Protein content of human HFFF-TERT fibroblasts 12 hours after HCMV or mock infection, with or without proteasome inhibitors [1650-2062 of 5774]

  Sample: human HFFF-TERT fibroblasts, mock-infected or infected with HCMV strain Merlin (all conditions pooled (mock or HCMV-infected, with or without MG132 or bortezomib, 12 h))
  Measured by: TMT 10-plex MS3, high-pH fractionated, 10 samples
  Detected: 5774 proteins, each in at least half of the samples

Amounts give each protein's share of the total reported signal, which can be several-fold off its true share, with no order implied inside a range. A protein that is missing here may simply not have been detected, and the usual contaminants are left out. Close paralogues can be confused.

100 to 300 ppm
gene,matched species
ABCD3,Homo sapiens
ABHD10,Homo sapiens
ABR,Homo sapiens
ACAA1,Homo sapiens
ACBD3,Homo sapiens
ACOT2,Homo sapiens
ACSF2,Homo sapiens
ACTBL2,Homo sapiens
ACTL6A,Homo sapiens
ADA,Homo sapiens
ADI1,Homo sapiens
ADNP,Homo sapiens
AFG2A,Homo sapiens
AGL,Homo sapiens
AHCTF1,Homo sapiens
ALAD,Homo sapiens
ANP32A,Homo sapiens
AP2S1,Homo sapiens
AP3M1,Homo sapiens
AQR,Homo sapiens
ARHGEF10,Homo sapiens
ARHGEF12,Homo sapiens
ARHGEF18,Homo sapiens
ARHGEF7,Homo sapiens
ARL6IP5,Homo sapiens
ARMCX3,Homo sapiens
ARPC1A,Homo sapiens
ARRB1,Homo sapiens
ASAH1,Homo sapiens
ASH2L,Homo sapiens
ATAD3B,Homo sapiens
ATE1,Homo sapiens
ATP1B3,Homo sapiens
ATP5PO,Homo sapiens
ATP6V0D1,Homo sapiens
BABAM1,Homo sapiens
BAG5,Homo sapiens
BAP1,Homo sapiens
BCAS2,Homo sapiens
BCL2L2,Homo sapiens
BICC1,Homo sapiens
BLMH,Homo sapiens
BLVRA,Homo sapiens
BMS1,Homo sapiens
BRCC3,Homo sapiens
BROX,Homo sapiens
BSG,Homo sapiens
BUB3,Homo sapiens
C11orf68,Homo sapiens
C1R,Homo sapiens
C9orf78,Homo sapiens
CACNA2D1,Homo sapiens
CAMK2G,Homo sapiens
CARMIL1,Homo sapiens
CAV1,Homo sapiens
CDC42BPA,Homo sapiens
CDK1,Homo sapiens
CENPC,Homo sapiens
CEP350,Homo sapiens
CETN2,Homo sapiens
CHAMP1,Homo sapiens
CHMP4B,Homo sapiens
CMBL,Homo sapiens
CNP,Homo sapiens
CNPY2,Homo sapiens
COL14A1,Homo sapiens
COL1A1,Homo sapiens
COL5A1,Homo sapiens
COPS6,Homo sapiens
CPOX,Homo sapiens
CRK,Homo sapiens
CRNKL1,Homo sapiens
CSTB,Homo sapiens
CTNNBL1,Homo sapiens
CTPS2,Homo sapiens
CTR9,Homo sapiens
CTTNBP2NL,Homo sapiens
CYB5B,Homo sapiens
DAP3,Homo sapiens
DAPK3,Homo sapiens
DCAF1,Homo sapiens
DCLK2,Homo sapiens
DCTD,Homo sapiens
DDX23,Homo sapiens
DDX54,Homo sapiens
DFFA,Homo sapiens
DHX57,Homo sapiens
DICER1,Homo sapiens
DLG1,Homo sapiens
DLG5,Homo sapiens
DNAJC10,Homo sapiens
DNAJC9,Homo sapiens
DNM3,Homo sapiens
DNPEP,Homo sapiens
DPM1,Homo sapiens
DPP9,Homo sapiens
DPYD,Homo sapiens
ECHDC1,Homo sapiens
EDC4,Homo sapiens
EHBP1L1,Homo sapiens
EIF2B2,Homo sapiens
EIF2B5,Homo sapiens
EIF3G,Homo sapiens
EIF3J,Homo sapiens
ELMO2,Homo sapiens
ELOC,Homo sapiens
ELP1,Homo sapiens
EMILIN1,Homo sapiens
EPG5,Homo sapiens
EPHA2,Homo sapiens
EPHX1,Homo sapiens
EPN1,Homo sapiens
EPN2,Homo sapiens
EPS8L2,Homo sapiens
ERCC3,Homo sapiens
ERCC6L,Homo sapiens
ESF1,Homo sapiens
ETS1,Homo sapiens
EWSR1,Homo sapiens
FAM114A2,Homo sapiens
FBLN1,Homo sapiens
FBLN2,Homo sapiens
FECH,Homo sapiens
FGF2,Homo sapiens
FKBP5,Homo sapiens
FNBP1,Homo sapiens
FRMD6,Homo sapiens
G3BP2,Homo sapiens
GBP3,Homo sapiens
GCSH,Homo sapiens
GLT8D1,Homo sapiens
GMPR2,Homo sapiens
GNAI3,Homo sapiens
GNAQ,Homo sapiens
GNAS,Homo sapiens
GPKOW,Homo sapiens
GPS1,Homo sapiens
GPSM1,Homo sapiens
GRIPAP1,Homo sapiens
GRPEL1,Homo sapiens
GSTK1,Homo sapiens
GTF3C4,Homo sapiens
GTPBP4,Homo sapiens
H1-5,Homo sapiens
H2BC20P,Homo sapiens
HDAC1,Homo sapiens
HDAC2,Homo sapiens
HDGFL2,Homo sapiens
HIBCH,Homo sapiens
HIP1R,Homo sapiens
HMGCR,Homo sapiens
HMOX1,Homo sapiens
HNRNPA0,Homo sapiens
HSBP1,Homo sapiens
HSDL2,Homo sapiens
HSPBP1,Homo sapiens
HTATSF1,Homo sapiens
IFIT5,Homo sapiens
IGBP1,Homo sapiens
IPO4,Homo sapiens
IREB2,Homo sapiens
ISOC1,Homo sapiens
ISOC2,Homo sapiens
IST1,Homo sapiens
ITGA3,Homo sapiens
IWS1,Homo sapiens
JUP,Homo sapiens
KCTD10,Homo sapiens
KDM2A,Homo sapiens
KIF13B,Homo sapiens
KMT2A,Homo sapiens
LANCL1,Homo sapiens
LARP1,Homo sapiens
LARP4B,Homo sapiens
LEMD2,Homo sapiens
LMAN2,Homo sapiens
LPP,Homo sapiens
LRCH1,Homo sapiens
LRRFIP1,Homo sapiens
LSG1,Homo sapiens
LUC7L3,Homo sapiens
LUZP1,Homo sapiens
LZIC,Homo sapiens
LZTFL1,Homo sapiens
MADD,Homo sapiens
MAGED1,Homo sapiens
MAGED4,Homo sapiens
MAP1S,Homo sapiens
MAP2K1,Homo sapiens
MAPK3,Homo sapiens
MAT2B,Homo sapiens
MCM3AP,Homo sapiens
MCTS1,Homo sapiens
ME2,Homo sapiens
MEPCE,Homo sapiens
MIA3,Homo sapiens
MIER1,Homo sapiens
MKLN1,Homo sapiens
MLEC,Homo sapiens
MMS19,Homo sapiens
MMUT,Homo sapiens
MORF4L1,Homo sapiens
MOXD1,Homo sapiens
MPST,Homo sapiens
MRFAP1,Homo sapiens
MRPL37,Homo sapiens
MRPL44,Homo sapiens
MRPS31,Homo sapiens
MTAP,Homo sapiens
MTDH,Homo sapiens
MTR,Homo sapiens
MYDGF,Homo sapiens
MYO10,Homo sapiens
NAA10,Homo sapiens
NAA35,Homo sapiens
NAA50,Homo sapiens
NAE1,Homo sapiens
NAPG,Homo sapiens
NAV1,Homo sapiens
NBR1,Homo sapiens
NCK1,Homo sapiens
NDUFA10,Homo sapiens
NDUFA9,Homo sapiens
NDUFS3,Homo sapiens
NDUFV1,Homo sapiens
NEK7,Homo sapiens
NF1,Homo sapiens
NLN,Homo sapiens
NMD3,Homo sapiens
NMT1,Homo sapiens
NSD2,Homo sapiens
NT5DC1,Homo sapiens
NUCB1,Homo sapiens
NUDT5,Homo sapiens
NUMB,Homo sapiens
NUP188,Homo sapiens
OPTN,Homo sapiens
OSBPL5,Homo sapiens
OSBPL9,Homo sapiens
OXR1,Homo sapiens
PAF1,Homo sapiens
PAFAH1B2,Homo sapiens
PAK1,Homo sapiens
PAPOLA,Homo sapiens
PATL1,Homo sapiens
PBDC1,Homo sapiens
PBRM1,Homo sapiens
PBXIP1,Homo sapiens
PCBP3,Homo sapiens
PCOLCE,Homo sapiens
PCYT1A,Homo sapiens
PDCD6,Homo sapiens
PDCL,Homo sapiens
PDCL3,Homo sapiens
PDGFRA,Homo sapiens
PEF1,Homo sapiens
PGP,Homo sapiens
PIN4,Homo sapiens
PIP4K2B,Homo sapiens
PITHD1,Homo sapiens
PITPNA,Homo sapiens
PITPNB,Homo sapiens
PLA2G4A,Homo sapiens
PLRG1,Homo sapiens
PMM2,Homo sapiens
PNN,Homo sapiens
PNPLA6,Homo sapiens
POLD2,Homo sapiens
POMP,Homo sapiens
PPFIA1,Homo sapiens
PPP1R21,Homo sapiens
PPP5C,Homo sapiens
PPT1,Homo sapiens
PRKAA1,Homo sapiens
PRKAB1,Homo sapiens
PRKAR2B,Homo sapiens
PRKCG,Homo sapiens
PRMT3,Homo sapiens
PRPF3,Homo sapiens
PSMB6,Homo sapiens
PSMG1,Homo sapiens
PTMS,Homo sapiens
RAB13,Homo sapiens
RAB5A,Homo sapiens
RAB5B,Homo sapiens
RAB6A,Homo sapiens
RARS2,Homo sapiens
RBM12,Homo sapiens
RBM17,Homo sapiens
RBM19,Homo sapiens
RCOR3,Homo sapiens
RFC5,Homo sapiens
RHEB,Homo sapiens
RHOA,Homo sapiens
RIF1,Homo sapiens
RIR1,Human cytomegalovirus
RMC1,Homo sapiens
RNASEH2A,Homo sapiens
RNF20,Homo sapiens
ROBO1,Homo sapiens
RPA3,Homo sapiens
RPRD2,Homo sapiens
RPS14,Homo sapiens
RRS1,Homo sapiens
RTF1,Homo sapiens
RUFY1,Homo sapiens
SARNP,Homo sapiens
SASH1,Homo sapiens
SCAF8,Homo sapiens
SCARB2,Homo sapiens
SCYL1,Homo sapiens
SEC22B,Homo sapiens
SELENBP1,Homo sapiens
SF3B6,Homo sapiens
SFRP1,Homo sapiens
SGTA,Homo sapiens
SH3BP4,Homo sapiens
SH3GLB1,Homo sapiens
SHC1,Homo sapiens
SIL1,Homo sapiens
SIN3B,Homo sapiens
SLC25A13,Homo sapiens
SLFN5,Homo sapiens
SMARCD2,Homo sapiens
SNRPA1,Homo sapiens
SNRPD2,Homo sapiens
SNW1,Homo sapiens
SNX29,Homo sapiens
SORD,Homo sapiens
SP100,Homo sapiens
SPARC,Homo sapiens
SPCS2,Homo sapiens
SPTBN4,Homo sapiens
SRSF9,Homo sapiens
STAG1,Homo sapiens
STAMBP,Homo sapiens
STK3,Homo sapiens
STK38,Homo sapiens
STMN1,Homo sapiens
STUB1,Homo sapiens
STX12,Homo sapiens
STX5,Homo sapiens
SUGP2,Homo sapiens
SUZ12,Homo sapiens
SVIL,Homo sapiens
TAF7,Homo sapiens
TAP2,Homo sapiens
TBC1D2,Homo sapiens
TBC1D2B,Homo sapiens
TBC1D8B,Homo sapiens
TCEAL4,Homo sapiens
TCERG1,Homo sapiens
TERF2IP,Homo sapiens
THOC1,Homo sapiens
THOC3,Homo sapiens
THOC6,Homo sapiens
THUMPD1,Homo sapiens
THY1,Homo sapiens
TIGAR,Homo sapiens
TIMP2,Homo sapiens
TKFC,Homo sapiens
TM9SF3,Homo sapiens
TMED4,Homo sapiens
TMF1,Homo sapiens
TMTC3,Homo sapiens
TNKS,Homo sapiens
TOM1,Homo sapiens
TRA2A,Homo sapiens
TUBB1,Homo sapiens
TUBG2,Homo sapiens
TUBGCP2,Homo sapiens
TUBGCP3,Homo sapiens
TUT7,Homo sapiens
TWF2,Homo sapiens
TXLNA,Homo sapiens
TXN2,Homo sapiens
TXNIP,Homo sapiens
UBASH3B,Homo sapiens
UBE3A,Homo sapiens
UBE3C,Homo sapiens
UBE4B,Homo sapiens
UBL7,Homo sapiens
UBXN6,Homo sapiens
UCHL3,Homo sapiens
UL29,Human cytomegalovirus
UL35,Human cytomegalovirus
UL48,Human cytomegalovirus
UL94,Human cytomegalovirus
UROD,Homo sapiens
USP10,Homo sapiens
USP24,Homo sapiens
USP8,Homo sapiens
VBP1,Homo sapiens
VCPIP1,Homo sapiens
VPS16,Homo sapiens
VPS18,Homo sapiens
VPS26B,Homo sapiens
VPS45,Homo sapiens
WDFY1,Homo sapiens
WDR12,Homo sapiens
WDR26,Homo sapiens
WDR6,Homo sapiens
WDR75,Homo sapiens
WDR77,Homo sapiens
YKT6,Homo sapiens
ZC3H14,Homo sapiens
ZC3HC1,Homo sapiens
ZCCHC8,Homo sapiens
ZEB1,Homo sapiens
ZFP36L2,Homo sapiens
ZMYND8,Homo sapiens
ZNF521,Homo sapiens
ZZEF1,Homo sapiens